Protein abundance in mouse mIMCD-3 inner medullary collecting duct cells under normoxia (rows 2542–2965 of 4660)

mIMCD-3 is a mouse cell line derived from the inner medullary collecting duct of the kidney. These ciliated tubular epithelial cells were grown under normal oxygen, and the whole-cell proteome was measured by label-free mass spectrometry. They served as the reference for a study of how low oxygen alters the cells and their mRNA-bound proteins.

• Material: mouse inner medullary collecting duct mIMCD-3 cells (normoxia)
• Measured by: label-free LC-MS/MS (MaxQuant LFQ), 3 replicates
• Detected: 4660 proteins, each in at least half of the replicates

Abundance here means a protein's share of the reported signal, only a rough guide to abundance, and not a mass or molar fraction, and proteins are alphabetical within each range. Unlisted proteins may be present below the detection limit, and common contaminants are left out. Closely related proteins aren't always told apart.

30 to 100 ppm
AP2-associated protein kinase 1 (Aak1); Lysophosphatidylserine lipase ABHD12 (Abhd12); Protein Abitram (Abitram); Activator of basal transcription 1 (Abt1); Long-chain-fatty-acid--CoA ligase 1 (Acsl1); Actin filament-associated protein 1-like 2 (Afap1l2); Mitochondrial inner membrane m-AAA protease component AFG3L1 (Afg3l1); A-kinase anchor protein 1, mitochondrial (Akap1); Succinate-semialdehyde dehydrogenase, mitochondrial (Aldh5a1); Serine/threonine-protein phosphatase 6 regulatory ankyrin repeat subunit A (Ankrd28); MICOS complex subunit Mic27 (Apool); ADP-ribosylation factor 4 (Arf4); Brefeldin A-inhibited guanine nucleotide-exchange protein 1 (Arfgef1); Armadillo repeat-containing protein 6 (Armc6).
Activating signal cointegrator 1 complex subunit 2 (Ascc2); Histone chaperone ASF1A (Asf1a); Atlastin-2 (Atl2); BRISC and BRCA1-A complex member 2 (Babam2); BPTF-associated chromatin complex component 1 (Bacc1); Protein BRICK1 (Brk1); Calcium/calmodulin-dependent protein kinase type II subunit gamma (Camk2g/Camk2b); Caspase-7 (Casp7); Chromobox protein homolog 8 (Cbx8); CD2 antigen cytoplasmic tail-binding protein 2 (Cd2bp2); Cell division cycle protein 23 homolog (Cdc23); CDK5 regulatory subunit-associated protein 2 (Cdk5rap2); Cyclin-dependent kinase 9 (Cdk9); Centrosomal protein of 55 kDa (Cep55).
Ceramide synthase 5 (Cers5); Cholesin (Chlsn); Charged multivesicular body protein 5 (Chmp5); Cytosolic iron-sulfur assembly component 2B (Ciao2b); N-acylneuraminate cytidylyltransferase (Cmas); CCR4-NOT transcription complex subunit 9 (Cnot9); Cytochrome c oxidase assembly factor 7 (Coa7); Collagen alpha-1(IV) chain (Col4a1); Cytochrome c oxidase subunit 7A2, mitochondrial (Cox7a2); Copine-3 (Cpne3); Cleavage stimulation factor subunit 2 tau variant (Cstf2t); Dystroglycan 1 (Dag1); DDB1- and CUL4-associated factor 7 (Dcaf7); Microprocessor complex subunit DGCR8 (Dgcr8).
ATP-dependent RNA helicase DHX8 (Dhx8); DNA methyltransferase 1-associated protein 1 (Dmap1); Dynein axonemal assembly factor 5 (Dnaaf5); Mitochondrial import inner membrane translocase subunit TIM14 (Dnajc19); Dystonin (Dst); Dynein light chain Tctex-type 1 (Dynlt1); Translation initiation factor eIF2B subunit alpha (Eif2b1); Eukaryotic translation initiation factor 2D (Eif2d); Elongator complex protein 3 (Elp3); Echinoderm microtubule-associated protein-like 3 (Eml3); Echinoderm microtubule-associated protein-like 4 (Eml4); Protein 4.1 (Epb41); Exocyst complex component 1 (Exoc1); Fanconi anemia group D2 protein homolog (Fancd2).
Formin-like protein 3 (Fmnl3); Fibronectin type III domain-containing protein 3B (Fndc3b); Glucose-induced degradation protein 8 homolog (Gid8); Glycolipid transfer protein (Gltp); Nucleolar GTP-binding protein 2 (Gnl2); Progranulin (Grn); Histidine--tRNA ligase, mitochondrial (Hars2); HIRA-interacting protein 3 (Hirip3); High mobility group protein 20A (Hmg20a); High mobility group nucleosome-binding domain-containing protein 5 (Hmgn5); Homer protein homolog 3 (Homer3); Histone PARylation factor 1 (Hpf1); Hsp70-binding protein 1 (Hspbp1); Gamma-interferon-inducible lysosomal thiol reductase (Ifi30).
Immunoglobulin-binding protein 1 (Igbp1); Inhibitor of nuclear factor kappa-B kinase-interacting protein (Ikbip); SOSS complex subunit C (Inip); Integrator complex subunit 4 (Ints4); Integrin alpha-6 (Itga6); Kinesin-like protein KIF18B (Kif18b); Kinesin-like protein KIF20B (Kif20b); Kin of IRRE-like protein 1 (Kirrel1); L-2-hydroxyglutarate dehydrogenase, mitochondrial (L2hgdh); Ragulator complex protein LAMTOR5 (Lamtor5); Vesicular integral-membrane protein VIP36 (Lman2); Acyl-protein thioesterase 1 (Lypla1); Mitogen-activated protein kinase kinase kinase kinase 4 (Map4k4); Protein MCM10 homolog (Mcm10).
Mapk-regulated corepressor-interacting protein 1 (Mcrip1); Mediator of RNA polymerase II transcription subunit 15 (Med15); Mediator of RNA polymerase II transcription subunit 19 (Med19); Protein MEMO1 (Memo1); Mixed lineage kinase domain-like protein (Mlkl); MMS19 nucleotide excision repair protein homolog (Mms19); CDK-activating kinase assembly factor MAT1 (Mnat1); ATPase MORC2A (Morc2a); Large ribosomal subunit protein bL32m (Mrpl32); Large ribosomal subunit protein uL4m (Mrpl4); Large ribosomal subunit protein mL51 (Mrpl51); Small ribosomal subunit protein uS11m (Mrps11); Small ribosomal subunit protein uS14m (Mrps14); Small ribosomal subunit protein mS25 (Mrps25).
Small ribosomal subunit protein bS1m (Mrps28); SOSS complex subunit B1 (Nabp2); Condensin-2 complex subunit H2 (Ncaph2); Neutral cholesterol ester hydrolase 1 (Nceh1); NADH dehydrogenase [ubiquinone] 1 beta subcomplex subunit 5, mitochondrial (Ndufb5); NADH dehydrogenase [ubiquinone] 1 beta subcomplex subunit 7 (Ndufb7); NADH dehydrogenase [ubiquinone] 1 beta subcomplex subunit 8, mitochondrial (Ndufb8); NADH dehydrogenase [ubiquinone] 1 beta subcomplex subunit 9 (Ndufb9); Serine/threonine-protein kinase Nek9 (Nek9); Ribosome quality control complex subunit NEMF (Nemf); Nucleolar protein 12 (Nol12); Nucleolar protein 8 (Nol8); Nitric oxide synthase-interacting protein (Nosip); Nuclear receptor-binding protein (Nrbp1).
Non-structural maintenance of chromosomes element 4 (Nsmce4a); 5'(3')-deoxyribonucleotidase, cytosolic type (Nt5c); Cytosolic purine 5'-nucleotidase (Nt5c2); 7-methylguanosine phosphate-specific 5'-nucleotidase (Nt5c3b); Oxysterol-binding protein-related protein 8 (Osbpl8); OTU domain-containing protein 4 (Otud4); Protein PALS1 (Pals1); Mitochondrial import inner membrane translocase subunit TIM16 (Pam16); Partitioning defective 3 homolog (Pard3); Alpha-parvin (Parva); Choline-phosphate cytidylyltransferase A (Pcyt1a); Phosducin-like protein 3 (Pdcl3); [Pyruvate dehydrogenase (acetyl-transferring)] kinase isozyme 3, mitochondrial (Pdk3); Peroxisomal membrane protein PEX14 (Pex14).
Membrane-associated progesterone receptor component 1 (Pgrmc1); Membrane-associated progesterone receptor component 2 (Pgrmc2); Phosphatidylinositol 4-kinase type 2-alpha (Pi4k2a); GPI-anchor transamidase component PIGS (Pigs); Phosphatidylinositol 4-phosphate 5-kinase type-1 alpha (Pip5k1a); Phosphatidylinositol transfer protein alpha isoform (Pitpna); Plakophilin-4 (Pkp4); GDP-fucose protein O-fucosyltransferase 1 (Pofut1); GDP-fucose protein O-fucosyltransferase 2 (Pofut2); DNA polymerase alpha subunit B (Pola2); DNA polymerase epsilon subunit 4 (Pole4); DNA-directed RNA polymerase I subunit RPA34 (Polr1g); DNA-directed RNA polymerases I, II, and III subunit RPABC5 (Polr2l); Serum paraoxonase/arylesterase 2 (Pon2).
Papillary Renal Cell carcinoma (Translocation-associated) (Prcc); DNA-dependent protein kinase catalytic subunit (Prkdc); PRKR-interacting protein 1 (Prkrip1); Pre-mRNA-splicing factor 38B (Prpf38b); Protein PRRC2B (Prrc2b); Proteasome assembly chaperone 4 (Psmg4); Prostaglandin reductase-3 (Ptgr3); Focal adhesion kinase 1 (Ptk2); tRNA pseudouridine synthase Pus10 (Pus10); Pyrroline-5-carboxylate reductase 1, mitochondrial (Pycr1); UPF0461 protein C5orf24 homolog (Q80X32); Rab3 GTPase-activating protein non-catalytic subunit (Rab3gap2); Rab GTPase-activating protein 1 (Rabgap1); Geranylgeranyl transferase type-2 subunit alpha (Rabggta).
Ras-related protein Ral-B (Ralb); RNA-binding protein with multiple splicing (Rbpms); RNA 3'-terminal phosphate cyclase-like protein (Rcl1); RalBP1-associated Eps domain-containing protein 1 (Reps1); E3 ubiquitin-protein ligase RNF114 (Rnf114); E3 ubiquitin-protein ligase RNF126 (Rnf126); Large ribosomal subunit protein uL30-like 1 (Rpl7l1); Active regulator of SIRT1 (Rps19bp1); Ribosomal protein S6 kinase alpha-3 (Rps6ka3); Ras-related protein R-Ras2 (Rras2); RRP15-like protein (Rrp15); Histone deacetylase complex subunit SAP130 (Sap130); Serine--tRNA ligase, mitochondrial (Sars2); Lysosome membrane protein 2 (Scarb2).
SCY1-like protein 2 (Scyl2); Stromal cell-derived factor 2 (Sdf2); Signal peptidase complex catalytic subunit SEC11A (Sec11a); Protein transport protein Sec61 subunit gamma (Sec61g); Leukocyte elastase inhibitor (Serpinb9); Swi5-dependent recombination DNA repair protein 1 homolog (Sfr1); Shugoshin 2A (Sgo2a); Solute carrier family 12 member 4 (Slc12a4); Monocarboxylate transporter 1 (Slc16a1); Tricarboxylate transport protein, mitochondrial (Slc25a1); Mitochondrial 2-oxoglutarate/malate carrier protein (Slc25a11); Mothers against decapentaplegic homolog 2 (Smad2); Sphingomyelin phosphodiesterase 2 (Smpd2); Protein-lysine N-trimethyltransferase SMYD5 (Smyd5).
Transcription factor Sp3 (Sp3); Sperm-associated antigen 7 (Spag7); Spindlin-1 (Spin1); Steroid receptor RNA activator 1 (Sra1); Signal transducer and activator of transcription 1 (Stat1); Double-stranded RNA-binding protein Staufen homolog 2 (Stau2); Serine/threonine-protein kinase 24 (Stk24); Supervillin (Svil); Tumor-associated calcium signal transducer 2 (Tacstd2); Phosphatidate cytidylyltransferase, mitochondrial (Tamm41); Serine/threonine-protein kinase TAO1 (Taok1); Tubulin-folding cofactor B (Tbcb); Protein THEM6 (Them6); Transmembrane emp24 domain-containing protein 4 (Tmed4).
Transmembrane protein 120A (Tmem120a); tRNA methyltransferase 10 homolog A (Trmt10a); tRNA (guanine(37)-N(1))-methyltransferase (Trmt5); tRNA (adenine(58)-N(1))-methyltransferase non-catalytic subunit TRM6 (Trmt6); Tetratricopeptide repeat protein 9C (Ttc9c); Tubulin beta-2A chain (Tubb2a); Terminal uridylyltransferase 7 (Tut7); (E3-independent) E2 ubiquitin-conjugating enzyme UBE2O (Ube2o); Ubiquilin-2 (Ubqln2); Cytochrome b-c1 complex subunit 9 (Uqcr10); rRNA-processing protein UTP23 homolog (Utp23); Prefoldin subunit 3 (Vbp1); Vacuolar protein sorting-associated protein 28 homolog (Vps28); Vacuolar protein-sorting-associated protein 36 (Vps36).
Actin nucleation-promoting factor WASL (Wasl); WD repeat-containing protein 89 (Wdr89); WD repeat domain phosphoinositide-interacting protein 2 (Wipi2); Zinc finger, MYND-type containing 8 (Zmynd8); Zinc finger protein 280C (Znf280c); Zinc finger protein 830 (Znf830); Box C/D snoRNA protein 1 (Znhit6).

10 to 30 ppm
Alanine--tRNA ligase, mitochondrial (Aars2); Acyl-coenzyme A thioesterase 1 (Acot1); Peroxisomal acyl-coenzyme A oxidase 1 (Acox1); Lysosomal acid phosphatase (Acp2); Glycogen debranching enzyme (Agl); CD166 antigen (Alcam); Anaphase-promoting complex subunit 4 (Anapc4); Ankyrin-3 (Ank3); Ankyrin repeat domain-containing protein 17 (Ankrd17); ADP-ribosylation factor-like protein 1 (Arl1); ADP-ribosylation factor-like protein 6-interacting protein 1 (Arl6ip1); ADP-ribosylation factor-like protein 6-interacting protein 4 (Arl6ip4); ADP-ribosylation factor-like protein 6-interacting protein 6 (Arl6ip6); Activating signal cointegrator 1 complex subunit 3 (Ascc3); V-type proton ATPase subunit C 1 (Atp6v1c1); BRISC and BRCA1-A complex member 1 (Babam1); Protein bicaudal C homolog 1 (Bicc1); BH3-interacting domain death agonist (Bid); Bridge-like lipid transfer protein family member 3B (Bltp3b); Lys-63-specific deubiquitinase BRCC36 (Brcc3); F-actin-uncapping protein LRRC16A (Carmil1); Coiled-coil domain-containing protein 43 (Ccdc43).
Cell division cycle protein 16 homolog (Cdc16); Chromodomain-helicase-DNA-binding protein 2 (Chd2); Methylosome subunit pICln (Clns1a); CCR4-NOT transcription complex subunit 10 (Cnot10); CCR4-NOT transcription complex subunit 3 (Cnot3); Cytochrome c oxidase assembly factor 3 homolog, mitochondrial (Coa3); Coronin-7 (Coro7); Peroxisomal carnitine O-octanoyltransferase (Crot); Quinone oxidoreductase-like protein 1 (Cryzl1); Protein CUSTOS (Custos); Deoxycytidine kinase (Dck); Dynactin subunit 3 (Dctn3); Dynactin subunit 5 (Dctn5); Dynactin subunit 6 (Dctn6); DCN1-like protein 1 (Dcun1d1); Protein DDI1 homolog 2 (Ddi2); Dihydroorotate dehydrogenase (quinone), mitochondrial (Dhodh); Dehydrogenase/reductase SDR family member 7 (Dhrs7); DIS3-like exonuclease 2 (Dis3l2); Kinetochore-associated protein DSN1 homolog (Dsn1); D-aminoacyl-tRNA deacylase 2 (Dtd2); Dystrobrevin beta (Dtnb).
Enhancer of mRNA-decapping protein 3 (Edc3); Elongin-A (Eloa); Epsin-2 (Epn2); Protein FAM76B (Fam76b); Protein FAM83H (Fam83h); FAST kinase domain-containing protein 5, mitochondrial (Fastkd5); FYVE, RhoGEF and PH domain-containing protein 3 (Fgd3); Formin-binding protein 1-like (Fnbp1l); FRY like transcription coactivator (Fryl); Lysophospholipase D GDPD1 (Gdpd1); Gem-associated protein 2 (Gemin2); ARF GTPase-activating protein GIT1 (Git1); Glutamine synthetase (Glul); Mannose-1-phosphate guanylyltransferase catalytic subunit beta (Gmppb); Gephyrin (Gphn); G-patch domain and KOW motifs-containing protein (Gpkow); GPN-loop GTPase 1 (Gpn1); HCLS1-associated protein X-1 (Hax1); Heme oxygenase 1 (Hmox1); Protein Hook homolog 3 (Hook3); Isoamyl acetate-hydrolyzing esterase 1 homolog (Iah1); Interferon-related developmental regulator 1 (Ifrd1).
U3 small nucleolar ribonucleoprotein protein IMP3 (Imp3); U3 small nucleolar ribonucleoprotein protein IMP4 (Imp4); Integrator complex subunit 14 (Ints14); Importin-11 (Ipo11); Inositol 1,4,5-trisphosphate-gated calcium channel ITPR3 (Itpr3); Transcription factor JunB (Junb); Kelch domain-containing protein 4 (Klhdc4); Endoribonuclease LACTB2 (Lactb2); Lysosome-associated membrane glycoprotein 2 (Lamp2); Galectin-9 (Lgals9); LIM domain-containing protein 1 (Limd1); Leucyl-cystinyl aminopeptidase (Lnpep); Endoplasmic reticulum junction formation protein lunapark (Lnpk); Latent-transforming growth factor beta-binding protein 3 (Ltbp3); LYR motif-containing protein 4 (Lyrm4); Dual specificity mitogen-activated protein kinase kinase 4 (Map2k4); Methyl-CpG-binding domain protein 1 (Mbd1); Calcium uniporter protein, mitochondrial (Mcu); Mediator of RNA polymerase II transcription subunit 12 (Med12); Mediator of RNA polymerase II transcription subunit 29 (Med29); Mitotic deacetylase associated SANT domain protein (Mideas); Adenylyltransferase and sulfurtransferase MOCS3 (Mocs3).
Large ribosomal subunit protein uL16m (Mrpl16); Large ribosomal subunit protein bL19m (Mrpl19); Large ribosomal subunit protein bL33m (Mrpl33); Large ribosomal subunit protein bL35m (Mrpl35); Large ribosomal subunit protein mL42 (Mrpl42); Large ribosomal subunit protein mL48 (Mrpl48); Small ribosomal subunit protein uS17m (Mrps17); Large ribosomal subunit protein mL66 (Mrps18a); Metastasis-associated protein MTA3 (Mta3); Serine/threonine-protein kinase mTOR (Mtor); Multivesicular body subunit 12A (Mvb12a); NAD kinase 2, mitochondrial (Nadk2); Condensin-2 complex subunit D3 (Ncapd3); NADH dehydrogenase [ubiquinone] 1 subunit C2 (Ndufc2); Protein NEDD1 (Nedd1); Negative elongation factor A (Nelfa); RNA-binding protein NOB1 (Nob1); Neurogenic locus notch homolog protein 2 (Notch2); Nuclear respiratory factor 1 (Nrf1); Kinetochore-associated protein NSL1 homolog (Nsl1); N-terminal Xaa-Pro-Lys N-methyltransferase 1 (Ntmt1); NudC domain-containing protein 3 (Nudcd3).
Nucleoporin p58/p45 (Nup58); tRNA N6-adenosine threonylcarbamoyltransferase (Osgep); Prolyl 4-hydroxylase subunit alpha-2 (P4ha2); Serine/threonine-protein kinase PAK 4 (Pak4); Paralemmin-3 (Palm3); PAX3- and PAX7-binding protein 1 (Paxbp1); PCI domain-containing protein 2 (Pcid2); Programmed cell death protein 10 (Pdcd10); Programmed cell death protein 4 (Pdcd4); PHD finger protein 10 (Phf10); Putative phospholipase B-like 2 (Plbd2); Protein PML (Pml); DNA-directed RNA polymerase II subunit RPB7 (Polr2g); Periphilin-1 (Pphln1); Protein phosphatase 1F (Ppm1f); Protein phosphatase 3 catalytic subunit alpha (Ppp3ca); Serine/threonine-protein phosphatase 4 regulatory subunit 1 (Ppp4r1); cAMP-dependent protein kinase type II-beta regulatory subunit (Prkar2b); Ribose-phosphate pyrophosphokinase 2 (Prps2); Proline-rich protein 11 (Prr11); Exopolyphosphatase PRUNE1 (Prune1); Homologous-pairing protein 2 homolog (Psmc3ip).
26S proteasome non-ATPase regulatory subunit 10 (Psmd10); Proteasome activator complex subunit 4 (Psme4); Tyrosine-protein phosphatase non-receptor type 1 (Ptpn1); Uncharacterized protein C11orf98 homolog (Q9D937); Ras-related protein Rab-23 (Rab23); Rab-3A-interacting protein (Rab3ip); Rab GTPase-binding effector protein 1 (Rabep1); Ran-binding protein 9 (Ranbp9); RNA binding protein fox-1 homolog 2 (Rbfox2); Retinoblastoma-like protein 1 (Rbl1); RNA-binding protein 34 (Rbm34); RNA binding motif protein 6 (Rbm6); RAB11-binding protein RELCH (Relch); Oligoribonuclease, mitochondrial (Rexo2); Serine/threonine-protein kinase RIO3 (Riok3); Regulation of nuclear pre-mRNA domain-containing protein 1A (Rprd1a); Small ribosomal subunit protein eS27-like (Rps27l); Ras-related protein R-Ras (Rras); rRNA biogenesis protein RRP36 (Rrp36); Histone-lysine N-methyltransferase SETD1A (Setd1a); Splicing factor 3B subunit 6 (Sf3b6); Splicing factor, suppressor of white-apricot homolog (Sfswap).
Endophilin-B2 (Sh3glb2); Signal-induced proliferation-associated 1-like protein 1 (Sipa1l1); NAD-dependent protein deacylase sirtuin-5, mitochondrial (Sirt5); Long-chain fatty acid transport protein 4 (Slc27a4); Pre-mRNA-splicing factor SLU7 (Slu7); Sorting nexin-4 (Snx4); C-Jun-amino-terminal kinase-interacting protein 4 (Spag9); Spermatogenesis-associated serine-rich protein 2 (Spats2); SRSF protein kinase 2 (Srpk2); RNA polymerase II subunit A C-terminal domain phosphatase SSU72 (Ssu72); Cohesin subunit SA-1 (Stag1); Striatin-interacting protein 1 (Strip1); Syntaxin-binding protein 3 (Stxbp3); Formylglycine-generating enzyme (Sumf1); Synergin gamma (Synrg); Transcription initiation factor TFIID subunit 9 (Taf9); TBC1 domain family member 10A (Tbc1d10a); Transcriptional enhancer factor TEF-1 (Tead1); Telomeric repeat-binding factor 2 (Terf2); Tuftelin-interacting protein 11 (Tfip11); Threonine synthase-like 1 (Thnsl1); THO complex subunit 7 homolog (Thoc7).
Thymocyte nuclear protein 1 (Thyn1); TIMELESS-interacting protein (Tipin); Translation machinery-associated protein 16 (Tma16); Target of Myb1 membrane trafficking protein (Tom1); DNA topoisomerase 3-beta-1 (Top3b); Torsin-2A (Tor2a); TOX high mobility group box family member 4 (Tox4); Trafficking protein particle complex subunit 3 (Trappc3); Triple functional domain protein (Trio); Tumor susceptibility gene 101 protein (Tsg101); U5 small nuclear ribonucleoprotein TSSC4 (Tssc4); Uridine-cytidine kinase 1 (Uck1); E3 UFM1-protein ligase 1 (Ufl1); Ubiquitin-fold modifier 1 (Ufm1); Ufm1-specific protease 2 (Ufsp2); Protein unc-45 homolog A (Unc45a); RING finger protein unkempt homolog (Unk); Unconventional prefoldin RPB5 interactor (Uri1); Ubiquitin carboxyl-terminal hydrolase 47 (Usp47); Something about silencing protein 10 (Utp3); Deubiquitinating protein VCPIP1 (Vcpip1); Intermembrane lipid transfer protein VPS13C (Vps13c).
von Willebrand factor A domain-containing protein 5A (Vwa5a); WASH complex subunit 4 (Washc4); WD repeat-containing protein 48 (Wdr48); YEATS domain-containing protein 4 (Yeats4); YTH domain-containing family protein 2 (Ythdf2); Zinc finger MYM-type protein 2 (Zmym2); Zinc finger MYM-type protein 4 (Zmym4); Zinc finger protein 687 (Znf687); Zinc finger protein 771 (Znf771).